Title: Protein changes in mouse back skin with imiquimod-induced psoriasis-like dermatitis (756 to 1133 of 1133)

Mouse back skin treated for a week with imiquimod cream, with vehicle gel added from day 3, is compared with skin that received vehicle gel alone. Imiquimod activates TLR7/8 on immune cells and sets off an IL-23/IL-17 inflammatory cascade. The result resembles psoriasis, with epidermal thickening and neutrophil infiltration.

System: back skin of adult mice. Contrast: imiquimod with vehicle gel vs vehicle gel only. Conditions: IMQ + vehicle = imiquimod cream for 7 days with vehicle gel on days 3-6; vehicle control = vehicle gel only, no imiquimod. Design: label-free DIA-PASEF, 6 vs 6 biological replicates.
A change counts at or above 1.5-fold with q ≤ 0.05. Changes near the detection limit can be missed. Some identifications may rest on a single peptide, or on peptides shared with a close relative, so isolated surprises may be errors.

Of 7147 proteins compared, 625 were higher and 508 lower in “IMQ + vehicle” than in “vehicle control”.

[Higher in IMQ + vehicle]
Symbol	Protein	Factor	Consistent replicates
Vsir	V-type immunoglobulin domain-containing suppressor of T-cell activation	1.9×	6/6
Prkcb	Protein kinase C beta type	1.9×	6/6
Psat1	Phosphoserine aminotransferase	1.9×	6/6
Phyhd1	Phytanoyl-CoA dioxygenase domain-containing protein 1	1.9×	6/6
Ca12	Carbonic anhydrase 12	1.9×	6/6
Gsdme	Gasdermin-E	1.8×	6/6
Arpc1b	Actin-related protein 2/3 complex subunit 1B	1.8×	6/6
Plekho2	Pleckstrin homology domain-containing family O member 2	1.8×	6/6
Tgm1	Protein-glutamine gamma-glutamyltransferase K	1.8×	6/6
Tbc1d2	TBC1 domain family member 2A	1.8×	6/6
Nadk	NAD kinase	1.8×	6/6
Cd48	CD48 antigen	1.8×	6/6
Rgs12	Regulator of G-protein signaling 12	1.8×	6/6
Rhog	Rho-related GTP-binding protein RhoG	1.8×	6/6
Fetub	Fetuin-B	1.8×	6/6
Krt7	Keratin, type II cytoskeletal 7	1.8×	6/6
Pkn1	Serine/threonine-protein kinase N1	1.8×	6/6
Hpse	Heparanase	1.8×	6/6
Galnt3	Polypeptide N-acetylgalactosaminyltransferase 3	1.8×	6/6
Trim65	E3 ubiquitin-protein ligase TRIM65	1.8×	6/6
Dsc1	Desmocollin-1	1.8×	6/6
Ttc22	Tetratricopeptide repeat protein 22	1.8×	6/6
Adpgk	ADP-dependent glucokinase	1.8×	6/6
Serpina3m	Serine protease inhibitor A3M	1.8×	6/6
Kctd12	BTB/POZ domain-containing protein KCTD12	1.8×	6/6
Atp6v1g1	V-type proton ATPase subunit G 1	1.8×	6/6
Rplp1	Large ribosomal subunit protein P1	1.8×	6/6
Aprt	Adenine phosphoribosyltransferase	1.8×	6/6
Vasp	Vasodilator-stimulated phosphoprotein	1.8×	6/6
Gdpd1	Lysophospholipase D GDPD1	1.8×	6/6
Casp8	Caspase-8	1.8×	6/6
Fosl2	Fos-related antigen 2	1.8×	6/6
Ankrd22	Ankyrin repeat domain-containing protein 22	1.8×	6/6
Asah2	Neutral ceramidase	1.8×	6/6
Ebp	3-beta-hydroxysteroid-Delta(8),Delta(7)-isomerase	1.8×	6/6
Pla2g4f	Cytosolic phospholipase A2 zeta	1.8×	6/6
Ostf1	Osteoclast-stimulating factor 1	1.8×	6/6
Arhgap45	Rho GTPase-activating protein 45	1.8×	6/6
Fcgr1	High affinity immunoglobulin gamma Fc receptor I	1.8×	6/6
Eno1	Alpha-enolase	1.8×	6/6
P03987	Ig gamma-3 chain C region	1.8×	6/6
Rpl19	Large ribosomal subunit protein eL19	1.8×	6/6
Cpa4	Carboxypeptidase A4	1.8×	6/6
Ckmt1	Creatine kinase U-type, mitochondrial	1.8×	6/6
Acp2	Lysosomal acid phosphatase	1.8×	6/6
Tmem79	Transmembrane protein 79	1.8×	6/6
Abhd17c	Alpha/beta hydrolase domain-containing protein 17C	1.8×	5/5
Herpud1	Homocysteine-responsive endoplasmic reticulum-resident ubiquitin-like domain member 1 protein	1.8×	6/6
Tes	Testin	1.8×	6/6
Rab27a	Ras-related protein Rab-27A	1.8×	6/6
Cndp2	Cytosolic non-specific dipeptidase	1.8×	6/6
Tnfaip2	Tumor necrosis factor alpha-induced protein 2	1.8×	6/6
Tpd52	Tumor protein D52	1.8×	6/6
Atp6v1a	V-type proton ATPase catalytic subunit A	1.8×	6/6
Myo1g	Unconventional myosin-Ig	1.7×	6/6
Tpp2	Tripeptidyl-peptidase 2	1.7×	6/6
Ikzf1	DNA-binding protein Ikaros	1.7×	6/6
P01787	Ig heavy chain V regions TEPC 15/S107/HPCM1/HPCM2/HPCM3	1.7×	6/6
Rab8b	Ras-related protein Rab-8B	1.7×	6/6
Grap2	GRB2-related adaptor protein 2	1.7×	6/6
Sc5d	Lathosterol oxidase	1.7×	6/6
Eln	Elastin	1.7×	6/6
Vnn3	Vascular non-inflammatory molecule 3	1.7×	6/6
Enah	Protein enabled homolog	1.7×	6/6
Itpk1	Inositol-tetrakisphosphate 1-kinase	1.7×	6/6
Tcn2	Transcobalamin-2	1.7×	6/6
Myo5b	Unconventional myosin-Vb	1.7×	6/6
Tfe3	Transcription factor E3	1.7×	6/6
Coro1b	Coronin-1B	1.7×	6/6
Grpel2	GrpE protein homolog 2, mitochondrial	1.7×	6/6
Arpc2	Actin-related protein 2/3 complex subunit 2	1.7×	6/6
Ly9	T-lymphocyte surface antigen Ly-9	1.7×	6/6
Arhgef6	Rho guanine nucleotide exchange factor 6	1.7×	6/6
Tbc1d14	TBC1 domain family member 14	1.7×	4/4
Crabp1	Cellular retinoic acid-binding protein 1	1.7×	6/6
Cd302	CD302 antigen	1.7×	6/6
Gramd2b	GRAM domain-containing protein 2B	1.7×	6/6
S100a11	Protein S100-A11	1.7×	6/6
Casp1	Caspase-1	1.7×	6/6
Nccrp1	F-box only protein 50	1.7×	6/6
Sptlc1	Serine palmitoyltransferase 1	1.7×	6/6
Fth1	Ferritin heavy chain	1.7×	6/6
Atp6v1b2	V-type proton ATPase subunit B, brain isoform	1.7×	6/6
Galns	N-acetylgalactosamine-6-sulfatase	1.7×	6/6
Irag2	Inositol 1,4,5-triphosphate receptor associated 2	1.7×	6/6
Pygl	Glycogen phosphorylase, liver form	1.7×	6/6
Capza1	F-actin-capping protein subunit alpha-1	1.7×	6/6
Pfn1	Profilin-1	1.7×	6/6
Tmprss4	Transmembrane protease serine 4	1.7×	6/6
Twf1	Twinfilin-1	1.7×	6/6
Stat3	Signal transducer and activator of transcription 3	1.7×	6/6
Lsp1	Lymphocyte-specific protein 1	1.7×	6/6
Qsox1	Sulfhydryl oxidase 1	1.7×	6/6
Wdr1	WD repeat-containing protein 1	1.7×	6/6
Obp1b	Odorant-binding protein 1b	1.7×	6/6
Mpzl2	Myelin protein zero-like protein 2	1.7×	6/6
Rab27b	Ras-related protein Rab-27B	1.7×	6/6
Cyp2e1	Cytochrome P450 2E1	1.7×	6/6
Rnh1	Ribonuclease inhibitor	1.7×	6/6
Cwh43	PGAP2-interacting protein	1.7×	6/6
Twf2	Twinfilin-2	1.7×	6/6
Pltp	Phospholipid transfer protein	1.7×	6/6
Adgre5	Adhesion G protein-coupled receptor E5	1.7×	6/6
Tprg1	Tumor protein p63-regulated gene 1 protein	1.7×	6/6
Cfb	Complement factor B	1.7×	6/6
Sec14l2	SEC14-like protein 2	1.7×	6/6
Rassf2	Ras association domain-containing protein 2	1.7×	6/6
Itih3	Inter-alpha-trypsin inhibitor heavy chain H3	1.7×	6/6
Cpd	Carboxypeptidase D	1.7×	6/6
Pgd	6-phosphogluconate dehydrogenase, decarboxylating	1.7×	6/6
Cap1	Adenylyl cyclase-associated protein 1	1.7×	6/6
Rab3d	Ras-related protein Rab-3D	1.6×	6/6
Ifrd1	Interferon-related developmental regulator 1	1.6×	6/6
Atp6v0d1	V-type proton ATPase subunit d 1	1.6×	6/6
Slc11a2	Natural resistance-associated macrophage protein 2	1.6×	6/6
Pitpnc1	Cytoplasmic phosphatidylinositol transfer protein 1	1.6×	6/6
Apaf1	Apoptotic protease-activating factor 1	1.6×	6/6
Hrg	Histidine-rich glycoprotein	1.6×	6/6
Clcn5	H(+)/Cl(-) exchange transporter 5	1.6×	6/6
Tpm3	Tropomyosin alpha-3 chain	1.6×	6/6
Arpc3	Actin-related protein 2/3 complex subunit 3	1.6×	6/6
Pld2	Phospholipase D2	1.6×	6/6
Abr	Active breakpoint cluster region-related protein	1.6×	6/6
Arg1	Arginase-1	1.6×	6/6
Clic1	Chloride intracellular channel protein 1	1.6×	6/6
Rin3	Ras and Rab interactor 3	1.6×	6/6
Far1	Fatty acyl-CoA reductase 1	1.6×	6/6
Nsa2	Ribosome biogenesis protein NSA2 homolog	1.6×	6/6
Churc1	Protein Churchill	1.6×	6/6
Slc39a7	Zinc transporter SLC39A7	1.6×	6/6
Hmcn2	Hemicentin-2	1.6×	6/6
Tmprss13	Transmembrane protease serine 13	1.6×	6/6
Gda	Guanine deaminase	1.6×	6/6
Slurp2	Secreted Ly-6/uPAR domain-containing protein 2	1.6×	6/6
Atp2a3	Sarcoplasmic/endoplasmic reticulum calcium ATPase 3	1.6×	6/6
Sh3bgrl	Adapter Sh3bgrl	1.6×	6/6
Trim14	Tripartite motif-containing protein 14	1.6×	6/6
Ttc39b	Tetratricopeptide repeat protein 39B	1.6×	6/6
Sfn	14-3-3 protein sigma	1.6×	6/6
Serpina1b	Alpha-1-antitrypsin 1-2	1.6×	6/6
Ptpn1	Tyrosine-protein phosphatase non-receptor type 1	1.6×	6/6
Wdfy2	WD repeat and FYVE domain-containing protein 2	1.6×	6/6
Tinagl1	Tubulointerstitial nephritis antigen-like	1.6×	6/6
Phgdh	D-3-phosphoglycerate dehydrogenase	1.6×	6/6
Dnase1l2	Deoxyribonuclease-1-like 2	1.6×	6/6
Hprt1	Hypoxanthine-guanine phosphoribosyltransferase	1.6×	6/6
Ppp1r18	Phostensin	1.6×	6/6
Cyp4f3	Cytochrome P450 4F3	1.6×	6/6
Mbl1	Mannose-binding protein A	1.6×	6/6
Hsd17b7	3-keto-steroid reductase/17-beta-hydroxysteroid dehydrogenase 7	1.6×	6/6
H1-3	Histone H1.3	1.6×	6/6
Rp2	Protein XRP2	1.6×	6/6
Rreb1	Ras-responsive element-binding protein 1	1.6×	6/6
Cbl	E3 ubiquitin-protein ligase CBL	1.6×	6/6
Gusb	Beta-glucuronidase	1.6×	6/6
Ephx3	Epoxide hydrolase 3	1.6×	6/6
Tf	Serotransferrin	1.6×	6/6
Rab43	Ras-related protein Rab-43	1.6×	6/6
Serpina1c	Alpha-1-antitrypsin 1-3	1.6×	6/6
Dsg3	Desmoglein-3	1.6×	6/6
Trex1	Three-prime repair exonuclease 1	1.6×	6/6
Mvp	Major vault protein	1.6×	6/6
Pld1	Phospholipase D1	1.6×	6/6
Rab3il1	Guanine nucleotide exchange factor for Rab-3A	1.6×	6/6
Anxa1	Annexin A1	1.6×	6/6
Ca4	Carbonic anhydrase 4	1.6×	6/6
Atp6v1e1	V-type proton ATPase subunit E 1	1.6×	6/6
Myd88	Myeloid differentiation primary response protein MyD88	1.6×	6/6
Ldlrap1	Low density lipoprotein receptor adapter protein 1	1.6×	6/6
Lipa	Lysosomal acid lipase/cholesteryl ester hydrolase	1.6×	6/6
Gns	N-acetylglucosamine-6-sulfatase	1.6×	6/6
Grb2	Growth factor receptor-bound protein 2	1.6×	6/6
Rap1b	Ras-related protein Rap-1b	1.6×	6/6
Trpv2	Transient receptor potential cation channel subfamily V member 2	1.6×	6/6
Gna15	Guanine nucleotide-binding protein subunit alpha-15	1.6×	6/6
Jtb	Protein JTB	1.6×	5/5
Cept1	Choline/ethanolaminephosphotransferase 1	1.6×	6/6
Sipa1	Signal-induced proliferation-associated protein 1	1.6×	6/6
Gltp	Glycolipid transfer protein	1.6×	6/6
Gmppb	Mannose-1-phosphate guanylyltransferase catalytic subunit beta	1.6×	6/6
Cd3g	T-cell surface glycoprotein CD3 gamma chain	1.6×	6/6
Txndc17	Thioredoxin domain-containing protein 17	1.6×	6/6
Icam1	Intercellular adhesion molecule 1	1.6×	6/6
Mt2	Metallothionein-2	1.6×	6/6
Gsta4	Glutathione S-transferase A4	1.6×	6/6
Rnpep	Aminopeptidase B	1.6×	6/6
Stk4	Serine/threonine-protein kinase 4	1.6×	6/6
Hm13	Signal peptide peptidase	1.6×	6/6
Pip4k2a	Phosphatidylinositol 5-phosphate 4-kinase type-2 alpha	1.6×	6/6
Ifi202	Interferon-activable protein 202	1.6×	6/6
Hebp1	Heme-binding protein 1	1.6×	6/6
Arhgap31	Rho GTPase-activating protein 31	1.6×	6/6
Ctsz	Cathepsin Z	1.6×	6/6
Samhd1	Deoxynucleoside triphosphate triphosphohydrolase SAMHD1	1.6×	6/6
Fam83b	Protein FAM83B	1.6×	6/6
Ctsa	Lysosomal protective protein	1.5×	6/6
Abcd1	ATP-binding cassette sub-family D member 1	1.5×	6/6
Mpzl3	Myelin protein zero-like protein 3	1.5×	6/6
Lrrc28	Leucine-rich repeat-containing protein 28	1.5×	6/6
Fdft1	Squalene synthase	1.5×	6/6
Pgam1	Phosphoglycerate mutase 1	1.5×	6/6
Kcnab2	Voltage-gated potassium channel subunit beta-2	1.5×	6/6
C3	Complement C3	1.5×	5/6
Cfh	Complement factor H	1.5×	6/6
Capzb	F-actin-capping protein subunit beta	1.5×	6/6
Tln1	Talin-1	1.5×	6/6
Bmp2k	BMP-2-inducible protein kinase	1.5×	6/6
G6pdx	Glucose-6-phosphate 1-dehydrogenase X	1.5×	6/6
Pecam1	Platelet endothelial cell adhesion molecule	1.5×	6/6
Lrrfip1	Leucine-rich repeat flightless-interacting protein 1	1.5×	6/6
Dock4	Dedicator of cytokinesis protein 4	1.5×	6/6
Sts	Steryl-sulfatase	1.5×	6/6
Stap2	Signal-transducing adaptor protein 2	1.5×	6/6
Ralb	Ras-related protein Ral-B	1.5×	6/6
Ly6d	Lymphocyte antigen 6D	1.5×	6/6
Capg	Macrophage-capping protein	1.5×	6/6
Pfkl	ATP-dependent 6-phosphofructokinase, liver type	1.5×	6/6
Mmp2	72 kDa type IV collagenase	1.5×	6/6
Rbms1	RNA-binding motif, single-stranded-interacting protein 1	1.5×	6/6
Fcf1	rRNA-processing protein FCF1 homolog	1.5×	6/6
Tbc1d2b	TBC1 domain family member 2B	1.5×	6/6
Gsta2/Gsta1	Glutathione S-transferase A2	1.5×	6/6
Cyfip2	Cytoplasmic FMR1-interacting protein 2	1.5×	6/6
Neu1	Sialidase-1	1.5×	6/6
Ddx54	ATP-dependent RNA helicase DDX54	1.5×	6/6
Slc16a3	Monocarboxylate transporter 4	1.5×	6/6
Irak4	Interleukin-1 receptor-associated kinase 4	1.5×	6/6
Lamtor1	Ragulator complex protein LAMTOR1	1.5×	6/6
Eif1ad	Probable RNA-binding protein EIF1AD	1.5×	6/6
Nhlrc3	NHL repeat-containing protein 3	1.5×	6/6
Nqo1	NAD(P)H dehydrogenase [quinone] 1	1.5×	6/6
Tmem165	Putative divalent cation/proton antiporter TMEM165	1.5×	6/6
Ero1a	ERO1-like protein alpha	1.5×	6/6
Gnpda1	Glucosamine-6-phosphate deaminase 1	1.5×	6/6
Wipf1	WAS/WASL-interacting protein family member 1	1.5×	6/6
Pstpip2	Proline-serine-threonine phosphatase-interacting protein 2	1.5×	6/6
Grk2	Beta-adrenergic receptor kinase 1	1.5×	6/6
Hexa	Beta-hexosaminidase subunit alpha	1.5×	6/6
Dock10	Dedicator of cytokinesis protein 10	1.5×	6/6

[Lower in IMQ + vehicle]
Symbol	Description	Factor	Consistent replicates
Mme	Neprilysin	1.6×	6/6
Pbxip1	Pre-B-cell leukemia transcription factor-interacting protein 1	1.6×	6/6
Golim4	Golgi integral membrane protein 4	1.6×	6/6
Phkg1	Phosphorylase b kinase gamma catalytic chain, skeletal muscle/heart isoform	1.6×	6/6
Pi4k2b	Phosphatidylinositol 4-kinase type 2-beta	1.6×	5/5
Myorg	Myogenesis-regulating glycosidase	1.6×	5/6
Cd36	Platelet glycoprotein 4	1.6×	6/6
Sp1	Transcription factor Sp1	1.6×	4/4
Steap3	Metalloreductase STEAP3	1.6×	6/6
Aox1	Aldehyde oxidase 1	1.6×	6/6
Postn	Periostin	1.6×	6/6
Gpx8	Probable glutathione peroxidase 8	1.6×	6/6
Samd1	Sterile alpha motif domain-containing protein 1	1.6×	5/5
Acp6	Lysophosphatidic acid phosphatase type 6	1.6×	6/6
Kdelr3	ER lumen protein-retaining receptor 3	1.6×	6/6
Dsg1a	Desmoglein-1-alpha	1.6×	6/6
Mki67	Proliferation marker protein Ki-67	1.6×	6/6
Col14a1	Collagen alpha-1(XIV) chain	1.6×	6/6
Prmt7	Protein arginine N-methyltransferase 7	1.6×	6/6
Clec3b	Tetranectin	1.6×	6/6
Plekha7	Pleckstrin homology domain-containing family A member 7	1.6×	6/6
Phf14	PHD finger protein 14	1.6×	6/6
H2-Ea	H-2 class II histocompatibility antigen, E-U alpha chain	1.6×	5/6
Rbp7	Retinoid-binding protein 7	1.6×	3/3
Abca8a	ABC-type organic anion transporter ABCA8A	1.6×	6/6
Spag1	Sperm-associated antigen 1	1.6×	6/6
Abhd1	Protein ABHD1	1.6×	6/6
Ddah2	Putative hydrolase DDAH2	1.6×	6/6
Entpd2	Ectonucleoside triphosphate diphosphohydrolase 2	1.6×	6/6
Egfr	Epidermal growth factor receptor	1.6×	6/6
Scn4b	Sodium channel regulatory subunit beta-4	1.6×	6/6
Nabp2	SOSS complex subunit B1	1.6×	6/6
Cadm4	Cell adhesion molecule 4	1.6×	6/6
Cd209b	CD209 antigen-like protein B	1.6×	6/6
Dnmt3a	DNA (cytosine-5)-methyltransferase 3A	1.6×	6/6
Actg2	Actin, gamma-enteric smooth muscle	1.6×	6/6
Gdpd2	Glycerophosphoinositol inositolphosphodiesterase GDPD2	1.6×	6/6
Rbp4	Retinol-binding protein 4	1.6×	6/6
Ssc5d	Soluble scavenger receptor cysteine-rich domain-containing protein SSC5D	1.6×	6/6
Pcolce	Procollagen C-endopeptidase enhancer 1	1.6×	6/6
C1qtnf3	Complement C1q tumor necrosis factor-related protein 3	1.6×	5/6
Tars3	Threonine--tRNA ligase 2, cytoplasmic	1.6×	6/6
Cand2	Cullin-associated NEDD8-dissociated protein 2	1.6×	6/6
Hdgfl3	Hepatoma-derived growth factor-related protein 3	1.6×	6/6
Gstt3	Glutathione S-transferase theta-3	1.6×	6/6
Smtn	Smoothelin	1.6×	6/6
Slc25a1	Tricarboxylate transport protein, mitochondrial	1.6×	6/6
Entpd5	Ectonucleoside triphosphate diphosphohydrolase 5	1.6×	6/6
Atl2	Atlastin-2	1.6×	6/6
Csrp1	Cysteine and glycine-rich protein 1	1.6×	6/6
Engase	Cytosolic endo-beta-N-acetylglucosaminidase	1.6×	6/6
Timeless	Protein timeless homolog	1.6×	6/6
Hebp2	Heme-binding protein 2	1.6×	6/6
Bcas1	Breast carcinoma-amplified sequence 1 homolog	1.6×	6/6
Manbal	Protein MANBAL	1.6×	5/5
Islr	Immunoglobulin superfamily containing leucine-rich repeat protein	1.6×	6/6
Ubqln1	Ubiquilin-1	1.6×	6/6
Spint1	Kunitz-type protease inhibitor 1	1.6×	6/6
Ctdspl2	CTD small phosphatase-like protein 2	1.6×	6/6
Cadm3	Cell adhesion molecule 3	1.6×	6/6
Pi16	Peptidase inhibitor 16	1.6×	5/5
Map2k6	Dual specificity mitogen-activated protein kinase kinase 6	1.6×	6/6
Ces1d	Carboxylesterase 1D	1.6×	6/6
Myl9	Myosin regulatory light polypeptide 9	1.6×	6/6
Praf2	PRA1 family protein 2	1.6×	6/6
Rdh7	Retinol dehydrogenase 7	1.6×	5/6
Map3k5	Mitogen-activated protein kinase kinase kinase 5	1.6×	6/6
Ociad2	OCIA domain-containing protein 2	1.6×	6/6
Cyb5r3	NADH-cytochrome b5 reductase 3	1.6×	6/6
Neurog2/Neurog1/Neurog3	Neurogenin-2	1.6×	6/6
Cep131	Centrosomal protein of 131 kDa	1.6×	4/4
Alg14	UDP-N-acetylglucosamine transferase subunit ALG14	1.6×	6/6
Med12	Mediator of RNA polymerase II transcription subunit 12	1.6×	6/6
Mpc1	Mitochondrial pyruvate carrier 1	1.5×	6/6
Cnn1	Calponin-1	1.5×	6/6
Cfd	Complement factor D	1.5×	6/6
Pon1	Serum paraoxonase/arylesterase 1	1.5×	5/6
Cd200	OX-2 membrane glycoprotein	1.5×	6/6
Wiz	Protein Wiz	1.5×	6/6
Wls	Protein wntless homolog	1.5×	6/6
Cadm1	Cell adhesion molecule 1	1.5×	6/6
Mtco1	Cytochrome c oxidase subunit 1	1.5×	5/6
Phkb	Phosphorylase b kinase regulatory subunit beta	1.5×	6/6
Mtif2	Translation initiation factor IF-2, mitochondrial	1.5×	6/6
Hal	Histidine ammonia-lyase	1.5×	6/6
Bphl	Serine hydrolase BPHL	1.5×	6/6
Dtd2	D-aminoacyl-tRNA deacylase 2	1.5×	6/6
Nradd	Death domain-containing membrane protein NRADD	1.5×	6/6
Amacr	Alpha-methylacyl-CoA racemase	1.5×	6/6
Nectin4	Nectin-4	1.5×	6/6
Hmgb3	High mobility group protein B3	1.5×	6/6
Soat1	Sterol O-acyltransferase 1	1.5×	6/6
Atp2c2	Calcium-transporting ATPase type 2C member 2	1.5×	6/6
Mmab	Corrinoid adenosyltransferase MMAB	1.5×	5/5
Dnph1	5-hydroxymethyl-dUMP N-hydrolase	1.5×	6/6
Kdm5a	Lysine-specific demethylase 5A	1.5×	6/6
Arl3	ADP-ribosylation factor-like protein 3	1.5×	6/6
Rnaset2a/Rnaset2b	Ribonuclease T2-A	1.5×	6/6
Mgst3	Glutathione S-transferase 3, mitochondrial	1.5×	6/6
Kat7	Histone acetyltransferase KAT7	1.5×	6/6
Ncoa2	Nuclear receptor coactivator 2	1.5×	6/6
Fam25a	Protein FAM25A	1.5×	6/6
P3h3	Prolyl 3-hydroxylase 3	1.5×	6/6
Trdn	Triadin	1.5×	5/6
Plekhg5	Pleckstrin homology domain-containing family G member 5	1.5×	6/6
Rbbp4	Histone-binding protein RBBP4	1.5×	6/6
Snx7	Sorting nexin-7	1.5×	6/6
Chchd2	Coiled-coil-helix-coiled-coil-helix domain-containing protein 2	1.5×	6/6
Rdh11	Retinol dehydrogenase 11	1.5×	6/6
Efemp1	EGF-containing fibulin-like extracellular matrix protein 1	1.5×	6/6
Epha1	Ephrin type-A receptor 1	1.5×	6/6
Tenm4	Teneurin-4	1.5×	6/6
Dicer1	Endoribonuclease Dicer	1.5×	6/6
Epha4	Ephrin type-A receptor 4	1.5×	6/6
Cirbp	Cold-inducible RNA-binding protein	1.5×	6/6
Xpnpep2	Xaa-Pro aminopeptidase 2	1.5×	6/6
Clec11a	C-type lectin domain family 11 member A	1.5×	6/6
Lsm14b	Protein LSM14 homolog B	1.5×	6/6
Ptprf	Receptor-type tyrosine-protein phosphatase F	1.5×	6/6
Hdhd3	Haloacid dehalogenase-like hydrolase domain-containing protein 3	1.5×	6/6
Ttc5	Tetratricopeptide repeat protein 5	1.5×	6/6
Gpam	Glycerol-3-phosphate acyltransferase 1, mitochondrial	1.5×	6/6
Prkab2	5'-AMP-activated protein kinase subunit beta-2	1.5×	6/6
Camk2b	Calcium/calmodulin-dependent protein kinase type II subunit beta	1.5×	5/6
Ppic	Peptidyl-prolyl cis-trans isomerase C	1.5×	6/6
Dst	Dystonin	1.5×	6/6
Plxna1	Plexin-A1	1.5×	6/6
Cd151	CD151 antigen	1.5×	6/6
Mbp	Myelin basic protein	1.5×	6/6
Mpz	Myelin protein P0	1.5×	6/6
Dut	Deoxyuridine 5'-triphosphate nucleotidohydrolase	1.5×	6/6
Atp2a1	Sarcoplasmic/endoplasmic reticulum calcium ATPase 1	1.5×	6/6
Mta1	Metastasis-associated protein MTA1	1.5×	6/6
P3h1	Prolyl 3-hydroxylase 1	1.5×	6/6
Gpx7	Glutathione peroxidase 7	1.5×	6/6
Itgb3	Integrin beta-3	1.5×	6/6
Map1a	Microtubule-associated protein 1A	1.5×	6/6
H2ac21	Histone H2A type 2-B	1.5×	6/6
Syne2	Nesprin-2	1.5×	6/6